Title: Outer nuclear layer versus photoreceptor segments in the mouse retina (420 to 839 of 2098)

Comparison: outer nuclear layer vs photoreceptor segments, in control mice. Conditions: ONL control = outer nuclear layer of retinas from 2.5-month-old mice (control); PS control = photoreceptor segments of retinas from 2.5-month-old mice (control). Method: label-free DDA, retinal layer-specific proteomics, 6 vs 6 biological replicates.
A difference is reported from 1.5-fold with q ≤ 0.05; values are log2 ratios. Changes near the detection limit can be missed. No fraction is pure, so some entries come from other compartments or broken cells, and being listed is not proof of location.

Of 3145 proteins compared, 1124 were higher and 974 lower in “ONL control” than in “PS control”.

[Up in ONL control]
H2bu2: +3.3, 6/6 agree; Rnf220: +3.3, 6/6 agree; Macroh2a1: +3.3, 6/6 agree; Akap8l: +3.3, 6/6 agree; Rsrc2: +3.3, 6/6 agree; Scaf4: +3.3, 6/6 agree; Nup54: +3.3, 6/6 agree; Llgl1: +3.3, 6/6 agree; Pabpn1: +3.3, 6/6 agree; Trip12: +3.3, 6/6 agree; Trir: +3.3, 6/6 agree; Srsf5: +3.3, 6/6 agree; Sart1: +3.3, 6/6 agree; Rrp8: +3.3, 6/6 agree; Thoc1: +3.3, 6/6 agree; Ncl: +3.3, 6/6 agree; Polr2c: +3.2, 6/6 agree; Lyar: +3.2, 6/6 agree; Ewsr1: +3.2, 6/6 agree; Smarca5: +3.2, 6/6 agree; Yju2: +3.2, 6/6 agree; Hspa12a: +3.2, 6/6 agree; Zbtb7a: +3.2, 6/6 agree.
Hexim1: +3.2, 6/6 agree; Dlg1: +3.2, 6/6 agree; Khsrp: +3.2, 6/6 agree; Xrcc5: +3.2, 6/6 agree; Slc17a7: +3.2, 6/6 agree; Fabp3: +3.2, 6/6 agree; Ccdc12: +3.2, 6/6 agree; Acsl3: +3.2, 6/6 agree; Wtap: +3.2, 6/6 agree; Gramd1b: +3.2, 6/6 agree; Srsf10: +3.2, 6/6 agree; Gyg1: +3.2, 6/6 agree; Phc2: +3.2, 6/6 agree; Dffa: +3.2, 6/6 agree; H1-2: +3.1, 6/6 agree; Srsf3: +3.1, 6/6 agree; Rbmx: +3.1, 6/6 agree; Mta2: +3.1, 6/6 agree; Safb: +3.1, 6/6 agree; Sap18: +3.1, 6/6 agree; U2af1: +3.1, 6/6 agree; Creb1: +3.1, 6/6 agree; Mpp2: +3.1, 6/6 agree.
Gns: +3.1, 6/6 agree; Ik: +3.1, 6/6 agree; Supt5h: +3.1, 6/6 agree; Leo1: +3.1, 6/6 agree; Efr3a: +3.1, 6/6 agree; Ilkap: +3.1, 6/6 agree; Magi3: +3.1, 6/6 agree; Kdm2a: +3.1, 6/6 agree; Sf3a3: +3.1, 6/6 agree; Srsf6: +3.1, 6/6 agree; Snrpd1: +3.1, 6/6 agree; Ccar1: +3.1, 6/6 agree; Hp1bp3: +3.1, 6/6 agree; Nucks1: +3.1, 6/6 agree; Ppie: +3.1, 6/6 agree; Taf5: +3.0, 6/6 agree; Hnrnpc: +3.0, 6/6 agree; Ebna1bp2: +3.0, 6/6 agree; Ppil4: +3.0, 6/6 agree; Phf5a: +3.0, 6/6 agree; Polb: +3.0, 6/6 agree; Gtpbp4: +3.0, 6/6 agree; Snrpa1: +3.0, 6/6 agree.
Thoc3: +3.0, 6/6 agree; Srsf2: +3.0, 6/6 agree; Hnrnpa2b1: +3.0, 6/6 agree; Prpf38a: +3.0, 6/6 agree; Psip1: +3.0, 6/6 agree; Ctnnbl1: +3.0, 6/6 agree; Snrpa: +3.0, 6/6 agree; H1-1: +3.0, 6/6 agree; Ptbp1: +3.0, 6/6 agree; Rfc4: +3.0, 6/6 agree; Cdkn2aip: +3.0, 6/6 agree; Dhx9: +3.0, 6/6 agree; Rbm39: +3.0, 6/6 agree; Seh1l: +3.0, 6/6 agree; Nasp: +3.0, 6/6 agree; Ddx39a: +3.0, 6/6 agree; Cpsf7: +3.0, 6/6 agree; Taf6: +2.9, 6/6 agree; Zranb2: +2.9, 6/6 agree; Sfpq: +2.9, 6/6 agree; Sf3b1: +2.9, 6/6 agree; Folh1: +2.9, 6/6 agree; Snrnp70: +2.9, 6/6 agree.
Nup107: +2.9, 6/6 agree; Tceal3: +2.9, 6/6 agree; Isoc1: +2.9, 6/6 agree; Trim28: +2.9, 6/6 agree; Exosc6: +2.9, 6/6 agree; Hnrnpu: +2.9, 6/6 agree; Brd3: +2.9, 6/6 agree; Rnf20: +2.9, 6/6 agree; Ppt2: +2.9, 6/6 agree; Mtrex: +2.9, 6/6 agree; Lin7a: +2.9, 6/6 agree; Bcl7b: +2.9, 6/6 agree; H2az2: +2.8, 6/6 agree; Ctbp2: +2.8, 6/6 agree; Strbp: +2.8, 6/6 agree; Gpatch11: +2.8, 6/6 agree; Rnf40: +2.8, 6/6 agree; Nop53: +2.8, 6/6 agree; Cdk11b: +2.8, 6/6 agree; Otx2: +2.8, 6/6 agree; Tra2b: +2.8, 6/6 agree; Hnrnpa3: +2.8, 6/6 agree; Sltm: +2.8, 6/6 agree.
Parp1: +2.8, 6/6 agree; Hcfc1: +2.8, 6/6 agree; Ncbp1: +2.8, 6/6 agree; Hnrnpa0: +2.8, 6/6 agree; Rbbp7: +2.8, 6/6 agree; UPF0690 protein C1orf52 homolog (Q9CWU4): +2.8, 6/6 agree; Slc1a3: +2.8, 6/6 agree; Ssb: +2.8, 6/6 agree; Hnrnpul2: +2.8, 6/6 agree; Emd: +2.8, 6/6 agree; Fus: +2.8, 6/6 agree; Prpf31: +2.8, 6/6 agree; Smndc1: +2.8, 6/6 agree; Atp6v0c: +2.8, 6/6 agree; Cntfr: +2.8, 6/6 agree; Gtf2b: +2.8, 6/6 agree; Drap1: +2.8, 6/6 agree; Eef1a2: +2.8, 6/6 agree; Sf3b3: +2.8, 6/6 agree; Sorbs2: +2.8, 6/6 agree; Hnrnpd: +2.8, 6/6 agree; Smarca4: +2.8, 6/6 agree; Pqbp1: +2.8, 6/6 agree.
Rnmt: +2.8, 6/6 agree; Tjp1: +2.8, 6/6 agree; Chd7: +2.8, 6/6 agree; Fam169a: +2.8, 6/6 agree; Nfasc: +2.8, 6/6 agree; Apex1: +2.8, 6/6 agree; Zmat2: +2.7, 6/6 agree; Thumpd1: +2.7, 6/6 agree; Nelfa: +2.7, 6/6 agree; Calb1: +2.7, 6/6 agree; Srsf7: +2.7, 6/6 agree; Thap11: +2.7, 6/6 agree; Macroh2a2: +2.7, 6/6 agree; Cmtr1: +2.7, 6/6 agree; Luc7l3: +2.7, 6/6 agree; Zc3h4: +2.7, 6/6 agree; Rpa1: +2.7, 6/6 agree; Samd7: +2.7, 6/6 agree; Ptpn2: +2.7, 6/6 agree; Znf787: +2.7, 6/6 agree; Tra2a: +2.7, 6/6 agree; Hmgn5: +2.7, 6/6 agree; Rae1: +2.7, 6/6 agree.
Hdac2: +2.7, 6/6 agree; Cadps: +2.7, 6/6 agree; Epb41l2: +2.7, 6/6 agree; Zc3h14: +2.7, 6/6 agree; Rbbp4: +2.7, 6/6 agree; Ddx5: +2.7, 6/6 agree; Srrt: +2.7, 6/6 agree; Hycc2: +2.7, 6/6 agree; Cwc15: +2.7, 6/6 agree; Scpep1: +2.7, 6/6 agree; Pygl: +2.7, 6/6 agree; Ahcyl2: +2.7, 6/6 agree; Srsf1: +2.7, 6/6 agree; Pnkp: +2.7, 6/6 agree; Xrcc6: +2.7, 6/6 agree; Exosc1: +2.7, 6/6 agree; Prkar2b: +2.7, 6/6 agree; Afdn: +2.7, 6/6 agree; H2bc18: +2.6, 6/6 agree; Polr2b: +2.6, 6/6 agree; Pes1: +2.6, 6/6 agree; Set: +2.6, 6/6 agree; UPF0461 protein C5orf24 homolog (Q80X32): +2.6, 6/6 agree.
H2ac25: +2.6, 6/6 agree; Pds5b: +2.6, 6/6 agree; Atrx: +2.6, 6/6 agree; Dnajc8: +2.6, 6/6 agree; Sugp2: +2.6, 6/6 agree; Ddx39b: +2.6, 6/6 agree; Hnrnpdl: +2.6, 6/6 agree; Rprd1b: +2.6, 6/6 agree; Ctnna1: +2.6, 6/6 agree; Mapt: +2.6, 6/6 agree; Cbx3: +2.6, 6/6 agree; Heph: +2.6, 6/6 agree; Atp6ap1: +2.6, 6/6 agree; Hnrnpab: +2.6, 6/6 agree; Exosc8: +2.6, 6/6 agree; Rbm14: +2.6, 6/6 agree; Nup133: +2.6, 6/6 agree; Heatr3: +2.6, 6/6 agree; Khdrbs3: +2.6, 6/6 agree; Gtf2e2: +2.6, 6/6 agree; Tbl1x: +2.6, 6/6 agree; Snrnp27: +2.6, 5/5 agree; Crx: +2.6, 6/6 agree.
Rbm28: +2.6, 6/6 agree; Slc4a7: +2.6, 6/6 agree; Scarb2: +2.6, 6/6 agree.

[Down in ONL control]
Crocc: -3.1, 6/6 agree; Polg2: -3.1, 5/5 agree; Maip1: -3.1, 6/6 agree; Opa1: -3.1, 6/6 agree; Pccb: -3.1, 6/6 agree; Tomm70: -3.1, 6/6 agree; Slc25a5: -3.0, 6/6 agree; Aifm1: -3.0, 6/6 agree; Bbs5: -3.0, 6/6 agree; Agpat5: -3.0, 6/6 agree; Dhodh: -3.0, 2/2 agree; Immt: -3.0, 6/6 agree.
Kcnv2: -3.0, 6/6 agree; Nipsnap2: -3.0, 6/6 agree; Tomm40l: -3.0, 6/6 agree; Sepsecs: -3.0, 6/6 agree; Tmem256: -3.0, 4/4 agree; Ndufs5: -3.0, 6/6 agree; Yme1l1: -3.0, 6/6 agree; Ndufb10: -3.0, 5/5 agree; Als2: -3.0, 5/5 agree; Ccdc177: -3.0, 6/6 agree; Atp5f1a: -2.9, 6/6 agree; Gnb5: -2.9, 6/6 agree.
Ndufb8: -2.9, 6/6 agree; Micu1: -2.9, 5/5 agree; Ak4: -2.9, 6/6 agree; Hadhb: -2.9, 6/6 agree; Cox7b: -2.9, 6/6 agree; Fam161a: -2.9, 4/4 agree; Atp5f1b: -2.9, 6/6 agree; Lpcat1: -2.9, 6/6 agree; Cox6c: -2.9, 6/6 agree; Abcb7: -2.9, 6/6 agree; Tctn2: -2.9, 6/6 agree; Nphp1: -2.9, 4/4 agree.
Adgrv1: -2.9, 6/6 agree; Cwc27: -2.9, 6/6 agree; Syne1: -2.9, 6/6 agree; Acad10: -2.9, 4/4 agree; Ndufs8: -2.9, 6/6 agree; Grsf1: -2.9, 3/3 agree; Dnaja3: -2.9, 6/6 agree; Sars2: -2.9, 3/3 agree; Supv3l1: -2.8, 6/6 agree; Dlat: -2.8, 6/6 agree; Ush2A: -2.8, 4/4 agree; Mrpl41: -2.8, 4/4 agree.
Uqcrc2: -2.8, 6/6 agree; Timm22: -2.8, 5/5 agree; Uqcrc1: -2.8, 6/6 agree; Ndufs1: -2.8, 6/6 agree; Cpt2: -2.8, 6/6 agree; Tdrkh: -2.8, 5/5 agree; Tmlhe: -2.8, 6/6 agree; Gnb1: -2.8, 6/6 agree; Ndufa6: -2.8, 6/6 agree; Afg2a: -2.8, 5/5 agree; Ahi1: -2.8, 6/6 agree; Me2: -2.8, 6/6 agree.
Xab2: -2.8, 6/6 agree; Them4: -2.8, 6/6 agree; Ndufb9: -2.8, 6/6 agree; Sdr39u1: -2.8, 6/6 agree; Slc25a35: -2.8, 6/6 agree; Mecr: -2.8, 6/6 agree; Vdac2: -2.8, 6/6 agree; Afg1l: -2.8, 6/6 agree; Lars2: -2.8, 6/6 agree; Mrpl9: -2.7, 2/2 agree; Macrod1: -2.7, 6/6 agree; Kcnb1: -2.7, 6/6 agree.
Clpp: -2.7, 2/2 agree; Atp5pb: -2.7, 6/6 agree; Ubl3: -2.7, 6/6 agree; Ogdh: -2.7, 6/6 agree; Oscp1: -2.7, 4/4 agree; Ivd: -2.7, 6/6 agree; Fahd1: -2.7, 6/6 agree; Exog: -2.7, 6/6 agree; Fis1: -2.7, 6/6 agree; Cep250: -2.7, 6/6 agree; Ckmt1: -2.7, 6/6 agree; Cc2d2a: -2.7, 6/6 agree.
Uqcrfs1: -2.7, 6/6 agree; Hsdl2: -2.7, 6/6 agree; Ndufab1: -2.7, 6/6 agree; Cs: -2.6, 6/6 agree; Mrps22: -2.6, 6/6 agree; Gngt1: -2.6, 6/6 agree; Hadha: -2.6, 6/6 agree; Ube2h: -2.6, 6/6 agree; Ndufb4: -2.6, 4/4 agree; Vwa8: -2.6, 6/6 agree; Coa7: -2.6, 6/6 agree; Srbd1: -2.6, 6/6 agree.
Clpx: -2.6, 6/6 agree; Mpc2: -2.6, 6/6 agree; Thap12: -2.6, 6/6 agree; Cep290: -2.6, 6/6 agree; Nt5m: -2.6, 6/6 agree; Clu: -2.6, 6/6 agree; Slc25a3: -2.5, 6/6 agree; Cryaa: -2.5, 6/6 agree; Ptcd3: -2.5, 6/6 agree; Mdm1: -2.5, 6/6 agree; Ndufb5: -2.5, 6/6 agree; UPF0598 protein C8orf82 homolog (Q8VE95): -2.5, 6/6 agree.
Abca4: -2.5, 6/6 agree; Lonp1: -2.5, 6/6 agree; Sh2b1: -2.5, 6/6 agree; Plekhb1: -2.5, 6/6 agree; Gcsh: -2.5, 6/6 agree; Gstz1: -2.5, 4/4 agree; Arl6: -2.5, 6/6 agree; Hk2: -2.5, 6/6 agree; Bbs2: -2.5, 6/6 agree; Sod2: -2.5, 6/6 agree; Gucy2f: -2.5, 6/6 agree; Mtx2: -2.5, 6/6 agree.
Dars1: -2.5, 6/6 agree; Htra2: -2.5, 6/6 agree; Vdac1: -2.5, 6/6 agree; Micu3: -2.5, 6/6 agree; Ndufa5: -2.4, 6/6 agree; Nadk2: -2.4, 6/6 agree; Ift57: -2.4, 4/4 agree; Pcca: -2.4, 6/6 agree; Gigyf2: -2.4, 4/4 agree; Slc25a4: -2.4, 6/6 agree; Pmpca: -2.4, 6/6 agree; Cycs: -2.4, 6/6 agree.
Idh3g: -2.4, 6/6 agree; Ift172: -2.4, 5/5 agree; Spata7: -2.4, 5/5 agree; Nipsnap3b: -2.4, 6/6 agree; Aimp1: -2.4, 6/6 agree; Ghitm: -2.4, 6/6 agree; Poc5: -2.4, 6/6 agree; Clybl: -2.4, 6/6 agree; Dld: -2.4, 6/6 agree; Slc25a25: -2.4, 6/6 agree; Ptgr3: -2.4, 6/6 agree; Atp5me: -2.4, 6/6 agree.
Pnpt1: -2.4, 3/3 agree; Acat1: -2.4, 6/6 agree; Gfm1: -2.4, 6/6 agree; Lztfl1: -2.4, 5/5 agree; Klc3: -2.4, 6/6 agree; Mdh2: -2.3, 6/6 agree; Ndufb7: -2.3, 6/6 agree; Strn3: -2.3, 6/6 agree; Crygs: -2.3, 4/5 agree; Samm50: -2.3, 6/6 agree; Gnb3: -2.3, 6/6 agree; Strn4: -2.3, 6/6 agree.
Ak3: -2.3, 6/6 agree; Crybb2: -2.3, 5/6 agree; Ndufa7: -2.3, 3/3 agree; Gls: -2.3, 6/6 agree; Etfb: -2.3, 6/6 agree; Sfxn3: -2.3, 6/6 agree; Got2: -2.3, 6/6 agree; B9d1: -2.3, 5/5 agree; Hspd1: -2.3, 6/6 agree; Acadvl: -2.3, 6/6 agree; Sirt3: -2.3, 5/5 agree; Tmem126a: -2.3, 2/2 agree.
Acadm: -2.3, 6/6 agree; Mmut: -2.3, 6/6 agree; Suclg1: -2.3, 6/6 agree; Vdac3: -2.3, 6/6 agree; Yars2: -2.2, 6/6 agree; Ethe1: -2.2, 6/6 agree; Sucla2: -2.2, 6/6 agree; Hibch: -2.2, 6/6 agree; Mtnd5: -2.2, 6/6 agree; Hax1: -2.2, 4/4 agree; Tufm: -2.2, 6/6 agree; Mrps5: -2.2, 6/6 agree.
Bcs1l: -2.2, 6/6 agree; Rexo2: -2.2, 6/6 agree; Idh3a: -2.2, 6/6 agree; Cog7: -2.2, 6/6 agree; Fahd2a: -2.2, 6/6 agree; Gcat: -2.2, 6/6 agree; Ppif: -2.2, 3/3 agree; Tars2: -2.2, 4/4 agree; Rdh13: -2.2, 5/5 agree; Hibadh: -2.2, 6/6 agree; Dcaf8: -2.2, 6/6 agree; Vmp1: -2.2, 6/6 agree.
Ndufv1: -2.2, 6/6 agree; Poc1a: -2.2, 6/6 agree; Pdhx: -2.1, 6/6 agree; Vars1: -2.1, 6/6 agree; Acad9: -2.1, 6/6 agree; Dhx30: -2.1, 6/6 agree; Pdk1: -2.1, 5/6 agree; Pgls: -2.1, 6/6 agree; Bdh1: -2.1, 6/6 agree; Txn2: -2.1, 6/6 agree; Acp6: -2.1, 6/6 agree; Atp5pf: -2.1, 6/6 agree.
Dbt: -2.1, 6/6 agree; Pdk3: -2.1, 4/4 agree; Irf3: -2.1, 4/4 agree; Cetn2: -2.1, 6/6 agree; Pdha1: -2.1, 6/6 agree; Fh: -2.1, 6/6 agree.